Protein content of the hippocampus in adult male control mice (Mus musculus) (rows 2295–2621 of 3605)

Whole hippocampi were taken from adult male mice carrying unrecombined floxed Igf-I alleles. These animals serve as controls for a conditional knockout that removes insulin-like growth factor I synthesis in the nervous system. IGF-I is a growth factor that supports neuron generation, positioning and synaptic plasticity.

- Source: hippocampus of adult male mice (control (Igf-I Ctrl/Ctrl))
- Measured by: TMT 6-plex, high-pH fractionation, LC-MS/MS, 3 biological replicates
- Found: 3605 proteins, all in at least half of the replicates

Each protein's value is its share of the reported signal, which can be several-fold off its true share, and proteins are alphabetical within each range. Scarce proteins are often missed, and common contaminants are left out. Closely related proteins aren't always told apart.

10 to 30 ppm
- 5031439G07Rik – Uncharacterized protein KIAA0930 homolog
- Aamdc – Mth938 domain-containing protein
- Abhd12 – Lysophosphatidylserine lipase ABHD12
- Abhd6 – Monoacylglycerol lipase ABHD6
- Ablim1 – Actin-binding LIM protein 1
- Acp2 – Lysosomal acid phosphatase
- Acss2 – Acetyl-coenzyme A synthetase, cytoplasmic
- Aida – Axin interactor, dorsalization-associated protein
- Aldh18a1 – Delta-1-pyrroline-5-carboxylate synthase
- Amer2 – APC membrane recruitment protein 2
- Ankmy2 – Ankyrin repeat and MYND domain-containing protein 2
- Ankrd29 – Ankyrin repeat domain 29
- Anln – Anillin
- Anp32b – Acidic leucine-rich nuclear phosphoprotein 32 family member B
- Anxa2 – Annexin A2
- Apba2 – Amyloid-beta A4 precursor protein-binding family A member 2
- Apbb1 – Amyloid beta precursor protein binding family B member 1
- Aplp1 – Amyloid beta precursor like protein 1
- Apoa2 – Apolipoprotein A-II
- Araf – Serine/threonine-protein kinase A-Raf
- Arhgap32 – Rho GTPase-activating protein 32
- Arhgef9 – Rho guanine nucleotide exchange factor 9
- Arl2 – ADP-ribosylation factor-like protein 2
- Armc6 – Armadillo repeat-containing protein 6
- As3mt – Arsenite methyltransferase
- Asph – Aspartyl/asparaginyl beta-hydroxylase
- Asphd2 – Aspartate beta-hydroxylase domain-containing protein 2
- Atat1 – Alpha-tubulin N-acetyltransferase 1
- Atg7 – Ubiquitin-like modifier-activating enzyme ATG7
- Atp13a1 – Endoplasmic reticulum transmembrane helix translocase
- Atp6ap1 – V-type proton ATPase subunit S1
- Baz1b – Tyrosine-protein kinase BAZ1B
- Bcap29 – B-cell receptor-associated protein 29
- Bid – BH3-interacting domain death agonist
- Bles03 – UPF0696 protein C11orf68 homolog
- Bzw1 – eIF5-mimic protein 2
- C1qc – Complement C1q subcomponent subunit C
- Calu – Calumenin
- Camk1 – Calcium/calmodulin-dependent protein kinase type 1
- Camsap2 – Calmodulin-regulated spectrin-associated protein 2
- Cbarp – Voltage-dependent calcium channel beta subunit-associated regulatory protein
- Cbs – Cystathionine beta-synthase
- Ccdc136 – Coiled-coil domain-containing protein 136
- Ccm2 – Cerebral cavernous malformations protein 2 homolog
- Ccsap – Centriole, cilia and spindle-associated protein
- Cdc42bpa – Serine/threonine-protein kinase MRCK alpha
- Cdc5l – Cell division cycle 5-like protein
- Cdkl5 – Cyclin-dependent kinase-like 5
- Cfap221 – Cilia- and flagella-associated protein 221
- Cfap418 – Cilia- and flagella-associated protein 418
- Champ1 – Chromosome alignment-maintaining phosphoprotein 1
- Chga – Chromogranin-A
- Chmp1b2/Chmp1b1 – Charged multivesicular body protein 1B2
- Clec2l – C-type lectin domain family 2 member L
- Cmc1 – COX assembly mitochondrial protein homolog
- Cnot1 – CCR4-NOT transcription complex subunit 1
- Cnpy3 – Protein canopy homolog 3
- Coasy – Bifunctional coenzyme A synthase
- Col4a1 – Collagen alpha-1(IV) chain
- Commd9 – COMM domain-containing protein 9
- Cops3 – COP9 signalosome complex subunit 3
- Coq7 – NADPH-dependent 3-demethoxyubiquinone 3-hydroxylase, mitochondrial
- Cpt1a – Carnitine O-palmitoyltransferase 1, liver isoform
- Crat – Carnitine O-acetyltransferase
- Crip1 – Cysteine-rich protein 1
- Csnk1g3/Csnk1g2/Csnk1g1 – Casein kinase I isoform gamma-3
- Ctif – CBP80/20-dependent translation initiation factor
- Cuta – Protein CutA
- Cyth1 – Cytohesin-1
- Cyth3 – Cytohesin-3
- Dap3 – Small ribosomal subunit protein mS29
- Dcun1d1 – DCN1-like protein 1
- Ddhd1 – Phospholipase DDHD1
- Ddhd2 – Triacylglycerol hydrolase DDHD2
- Ddx3y – ATP-dependent RNA helicase DDX3Y
- Ddx46 – Probable ATP-dependent RNA helicase DDX46
- Dgke – Diacylglycerol kinase epsilon
- Dhdh – Trans-1,2-dihydrobenzene-1,2-diol dehydrogenase
- Dip2a – Disco-interacting protein 2 homolog A
- Dlgap2 – Disks large-associated protein 2
- Dnaja3 – DnaJ homolog subfamily A member 3, mitochondrial
- Dnaja4 – DnaJ homolog subfamily A member 4
- Dnajb2 – DnaJ homolog subfamily B member 2
- Dock7 – Dedicator of cytokinesis protein 7
- Dpy30 – Protein dpy-30 homolog
- Eci2 – Enoyl-CoA delta isomerase 2
- Ecsit – Evolutionarily conserved signaling intermediate in Toll pathway, mitochondrial
- Eif3i – Eukaryotic translation initiation factor 3 subunit I
- Eif3k – Eukaryotic translation initiation factor 3 subunit K
- Elp3 – Elongator complex protein 3
- Emc1 – ER membrane protein complex subunit 1
- Emc7 – Endoplasmic reticulum membrane protein complex subunit 7
- Enpp6 – Glycerophosphocholine cholinephosphodiesterase ENPP6
- Epm2aip1 – EPM2A-interacting protein 1
- Epn2 – Epsin-2
- Evi5l – Ecotropic viral integration site 5 like
- Exoc3 – Exocyst complex component 3
- Exoc6 – Exocyst complex component 6
- Exoc6b – Exocyst complex component 6B
- FAM120A – Constitutive coactivator of PPAR-gamma-like protein 1
- Fam171a2 – Protein FAM171A2
- Fam177a1 – Protein FAM177A1
- Fau – Ubiquitin-like FUBI-ribosomal protein eS30 fusion protein
- Fez1 – Fasciculation and elongation protein zeta-1
- Fgb – Fibrinogen beta chain
- Fhip1b – FHF complex subunit HOOK-interacting protein 1B
- Fhip2a – FHF complex subunit HOOK interacting protein 2A
- Fhl1 – Four and a half LIM domains protein 1
- Fmn2 – Formin-2
- Fn3krp – Ketosamine-3-kinase
- Fnbp1l – Formin-binding protein 1-like
- Fntb – Protein farnesyltransferase subunit beta
- Focad – Focadhesin
- Gatm – Glycine amidinotransferase, mitochondrial
- Gne – Bifunctional UDP-N-acetylglucosamine 2-epimerase/N-acetylmannosamine kinase
- Gng12 – Guanine nucleotide-binding protein G(I)/G(S)/G(O) subunit gamma-12
- Gpcpd1 – Glycerophosphocholine phosphodiesterase GPCPD1
- Gpr162 – Probable G-protein coupled receptor 162
- Grm1 – Metabotropic glutamate receptor 1
- Grm7 – Metabotropic glutamate receptor 7
- Grn – Progranulin
- Gstm7 – Glutathione S-transferase Mu 7
- Gstt1 – Glutathione S-transferase theta-1
- Gucy1a1 – Guanylate cyclase soluble subunit alpha-1
- Gyg1 – Glycogenin-1
- Hdgfl2 – Hepatoma-derived growth factor-related protein 2
- Hectd1 – E3 ubiquitin-protein ligase HECTD1
- Hnrnpf – Heterogeneous nuclear ribonucleoprotein F
- Hsd17b11 – Estradiol 17-beta-dehydrogenase 11
- Hsd17b12 – Very-long-chain 3-oxoacyl-CoA reductase
- Hspa13 – Heat shock 70 kDa protein 13
- Htra2 – Serine protease HTRA2, mitochondrial
- Idi1 – Isopentenyl-diphosphate Delta-isomerase 1
- Ighm – Immunoglobulin heavy constant mu
- Ilk – Scaffold protein ILK
- Ilkap – Integrin-linked kinase-associated serine/threonine phosphatase 2C
- Ipo4 – Importin-4
- Ipo9 – Importin-9
- Iqsec3 – IQ motif and SEC7 domain-containing protein 3
- Itgam – Integrin alpha-M
- Itgav – Integrin alpha-V
- Itm2c – Integral membrane protein 2C
- Itsn2 – Intersectin-2
- Jam3 – Junctional adhesion molecule C
- Kiaa0319l – Dyslexia-associated protein KIAA0319-like protein
- Kiaa1671 – Uncharacterized protein KIAA1671
- Kif5a – Kinesin heavy chain isoform 5A
- Kit – Mast/stem cell growth factor receptor Kit
- Kyat1 – Kynurenine--oxoglutarate transaminase 1
- L2hgdh – L-2-hydroxyglutarate dehydrogenase, mitochondrial
- Larp4b – La-related protein 4B
- Lgi2 – Leucine-rich repeat LGI family member 2
- Lman2l – VIP36-like protein
- Lmbrd2 – G-protein coupled receptor-associated protein LMBRD2
- Lrrc47 – Leucine-rich repeat-containing protein 47
- Lrrfip2 – Leucine-rich repeat flightless-interacting protein 2
- Mal2 – Protein MAL2
- Manf – Mesencephalic astrocyte-derived neurotrophic factor
- Mgst3 – Glutathione S-transferase 3, mitochondrial
- Mlc1 – Membrane protein MLC1
- Mogs – Mannosyl-oligosaccharide glucosidase
- Mrpl39 – Large ribosomal subunit protein mL39
- Mrps22 – Small ribosomal subunit protein mS22
- Mrps34 – Small ribosomal subunit protein mS34
- Mrps7 – Small ribosomal subunit protein uS7m
- Mtdh – Protein LYRIC
- Mtfr1l – Mitochondrial fission regulator 1-like
- Mtpn – Myotrophin
- Nae1 – NEDD8-activating enzyme E1 regulatory subunit
- Nans – N-acetylneuraminate-9-phosphate synthase
- Nck2 – Cytoplasmic protein NCK2
- Ncoa5 – Nuclear receptor coactivator 5
- Nedd8 – Ubiquitin-like protein NEDD8
- Nell2 – Protein kinase C-binding protein NELL2
- Nfs1 – Cysteine desulfurase
- Niban1 – Protein Niban 1
- Nipsnap3b – Protein NipSnap homolog 3B
- Nit2 – Omega-amidase NIT2
- Nkiras1 – NF-kappa-B inhibitor-interacting Ras-like protein 1
- Nomo1 – BOS complex subunit NOMO1
- Nqo1 – NAD(P)H dehydrogenase [quinone] 1
- Nr3c1 – Glucocorticoid receptor
- Nrn1 – Neuritin
- Nudcd1 – NudC domain-containing protein 1
- Nudt9 – ADP-ribose pyrophosphatase, mitochondrial
- Ogfr – Opioid growth factor receptor
- Pacs2 – Phosphofurin acidic cluster sorting protein 2
- Padi2 – Protein-arginine deiminase type-2
- Palmd – Palmdelphin
- Pbdc1 – Protein PBDC1
- Pcbp3 – Poly(rC)-binding protein 3
- Pcnp – PEST proteolytic signal-containing nuclear protein
- Pdk2 – [Pyruvate dehydrogenase (acetyl-transferring)] kinase isozyme 2, mitochondrial
- Pfdn4 – Prefoldin subunit 4
- Pgbd5 – PiggyBac transposable element-derived protein 5
- Pick1 – PRKCA-binding protein
- Pigg – Phosphatidylinositol glycan anchor biosynthesis, class G
- Pik3cb – Phosphatidylinositol 4,5-bisphosphate 3-kinase catalytic subunit beta isoform
- Pikfyve – 1-phosphatidylinositol 3-phosphate 5-kinase
- Pir – Pirin
- Pithd1 – PITH domain-containing protein 1
- Pitpnc1 – Cytoplasmic phosphatidylinositol transfer protein 1
- Pnpt1 – Polyribonucleotide nucleotidyltransferase 1, mitochondrial
- Poldip2 – Polymerase delta-interacting protein 2
- Ppp1r16a – Protein phosphatase 1 regulatory subunit 16A
- Ppp6r2 – Serine/threonine-protein phosphatase 6 regulatory subunit 2
- Ppp6r3 – Serine/threonine-protein phosphatase 6 regulatory subunit 3
- Preb – Guanine nucleotide-exchange factor SEC12
- Prkab2 – 5'-AMP-activated protein kinase subunit beta-2
- Prodh – Proline dehydrogenase 1, mitochondrial
- Prpf6 – Pre-mRNA-processing factor 6
- Prpsap1 – Phosphoribosyl pyrophosphate synthase-associated protein 1
- Prrc2a – Protein PRRC2A
- Ptbp1 – Polypyrimidine tract-binding protein 1
- Ptcd3 – Small ribosomal subunit protein mS39
- Ptk2 – Focal adhesion kinase 1
- Ptpn5 – Tyrosine-protein phosphatase non-receptor type 5
- Rab11fip2 – Rab11 family-interacting protein 2
- Rab12 – Ras-related protein Rab-12
- Rab15 – Ras-related protein Rab-15
- Rab27b – Ras-related protein Rab-27B
- Rab4a – Ras-related protein Rab-4A
- Rab5a – Ras-related protein Rab-5A
- Rab5b – Ras-related protein Rab-5B
- Rab6a – Ras-related protein Rab-6A
- Rab9b – Ras-related protein Rab-9B
- Rabgef1 – Rab5 GDP/GTP exchange factor
- Ranbp3 – Ran-binding protein 3
- Rbbp4 – Histone-binding protein RBBP4
- Rbm3 – RNA-binding protein 3
- Rbmxl1 – RNA binding motif protein, X-linked-like-1
- Rcn1 – Reticulocalbin-1
- Rdh11 – Retinol dehydrogenase 11
- Reep1 – Receptor expression-enhancing protein 1
- Reps1 – RalBP1-associated Eps domain-containing protein 1
- Reps2 – RalBP1-associated Eps domain-containing protein 2
- Rhof – Rho-related GTP-binding protein RhoF
- Rin1 – Ras and Rab interactor 1
- Rpl10/Rpl10l – Large ribosomal subunit protein uL16
- Rpl18a – Large ribosomal subunit protein eL20
- Rpl29 – Large ribosomal subunit protein eL29
- Rpl36 – Large ribosomal subunit protein eL36
- Rplp1 – Large ribosomal subunit protein P1
- Rps26 – Small ribosomal subunit protein eS26
- Rrbp1 – Ribosome-binding protein 1
- Rsu1 – Ras suppressor protein 1
- RtcA – RNA 3'-terminal phosphate cyclase
- S100a16 – Protein S100-A16
- Sart3 – Spliceosome associated factor 3, U4/U6 recycling protein
- Sbds – Ribosome maturation protein SBDS
- Scyl2 – SCY1-like protein 2
- Sec24b – SEC24 homolog B, COPII coat complex component
- Serpina1a/Serpina1c – Alpha-1-antitrypsin 1-1
- Serpinb9b – R86
- Sez6l2 – Seizure 6-like protein 2
- Sf3a1 – Splicing factor 3A subunit 1
- Sf3b5 – Splicing factor 3B subunit 5
- Sgsm1 – Small G protein signaling modulator 1
- Shisa7 – Protein shisa-7
- Shoc2 – Leucine-rich repeat protein SHOC-2
- Slc12a9 – Solute carrier family 12 member 9
- Slc16a1 – Monocarboxylate transporter 1
- Slc1a4 – Neutral amino acid transporter A
- Slc20a2 – Sodium-dependent phosphate transporter 2
- Slc25a20 – Mitochondrial carnitine/acylcarnitine carrier protein
- Slc25a25 – Mitochondrial adenyl nucleotide antiporter SLC25A25
- Slc25a27 – Mitochondrial uncoupling protein 4
- Slc25a51 – Mitochondrial nicotinamide adenine dinucleotide transporter SLC25A51
- Slc2a13 – Proton myo-inositol cotransporter
- Slc4a7 – Sodium bicarbonate cotransporter 3
- Slc4a8 – Electroneutral sodium bicarbonate exchanger 1
- Slc7a11 – Cystine/glutamate transporter
- Smyd5 – Protein-lysine N-trimethyltransferase SMYD5
- Snrpd3 – Small nuclear ribonucleoprotein Sm D3
- Snu13 – NHP2-like protein 1
- Snx30 – Sorting nexin-30
- Snx5 – Sorting nexin-5
- Sort1 – Sortilin
- Sphkap – A-kinase anchor protein SPHKAP
- Spon1 – Spondin-1
- Srrm2 – Serine/arginine repetitive matrix protein 2
- Ssbp1 – Single-stranded DNA-binding protein, mitochondrial
- Ssrp1 – FACT complex subunit SSRP1
- Stk32c – Serine/threonine-protein kinase 32C
- Stum – Protein stum homolog
- Syap1 – Synapse-associated protein 1
- Sympk – Symplekin
- Synrg – Synergin gamma
- Tbc1d17 – TBC1 domain family member 17
- Tbrg4 – FAST kinase domain-containing protein 4
- Tcea1 – Transcription elongation factor A protein 1
- Tceal6 – Transcription elongation factor A (SII)-like 6
- Thumpd1 – THUMP domain-containing protein 1
- Timm8a1 – Mitochondrial import inner membrane translocase subunit Tim8 A
- Tkfc – Triokinase/FMN cyclase
- Tmed2 – Transmembrane emp24 domain-containing protein 2
- Tmem163 – Transmembrane protein 163
- Tmod1 – Tropomodulin-1
- Tmx3 – Protein disulfide-isomerase TMX3
- Tom1 – Target of Myb1 membrane trafficking protein
- Tph2 – Tryptophan 5-hydroxylase 2
- Traf3 – TNF receptor-associated factor 3
- Tsc1 – Hamartin
- Tsnax – Translin-associated protein X
- Txn2 – Thioredoxin, mitochondrial
- Txnrd2 – Thioredoxin reductase 2, mitochondrial
- U2af1 – Splicing factor U2AF 35 kDa subunit
- Uap1l1 – UDP-N-acetylhexosamine pyrophosphorylase-like protein 1
- Ube3c – Ubiquitin-protein ligase E3C
- Ufl1 – E3 UFM1-protein ligase 1
- Uggt1 – UDP-glucose:glycoprotein glucosyltransferase 1
- Usp15 – Ubiquitin carboxyl-terminal hydrolase 15
- Usp47 – Ubiquitin carboxyl-terminal hydrolase 47
- Vipas39 – Spermatogenesis-defective protein 39 homolog
- Vps11 – Vacuolar protein sorting-associated protein 11 homolog
- Vps13d – Vacuolar protein sorting 13D
- Vps50 – Syndetin
- Vta1 – Vacuolar protein sorting-associated protein VTA1 homolog
- Wars2 – Tryptophan--tRNA ligase, mitochondrial
- Wbp2 – WW domain-binding protein 2
- Wdfy1 – WD repeat and FYVE domain-containing protein 1
- Wdr44 – WD repeat-containing protein 44
- Zfand2b – AN1-type zinc finger protein 2B
- Znf207 – BUB3-interacting and GLEBS motif-containing protein ZNF207
- Znf512 – Zinc finger protein 512
- Zranb2 – Zinc finger Ran-binding domain-containing protein 2
- Zwint – Outer kinetochore KNL1 complex subunit ZWINT